Title: Med25 – Mediator of RNA polymerase II transcription subunit 25, Rattus norvegicus

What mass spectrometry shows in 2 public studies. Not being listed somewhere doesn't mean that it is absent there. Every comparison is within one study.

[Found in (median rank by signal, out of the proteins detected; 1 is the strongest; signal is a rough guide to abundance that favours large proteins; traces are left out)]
* ovary — no. 1400 of 2400 (1 study)
* INS-1E cells — no. 5700 of 10000 (1 study)

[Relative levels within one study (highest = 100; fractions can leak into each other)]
* fractions of INS-1E cells: nucleus 100, membranes 70, whole 45, cytoplasm 14

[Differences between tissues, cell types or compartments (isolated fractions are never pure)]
* nucleus vs total lysate [Rattus norvegicus INS-1E cells]: 2.1× higher (n=3)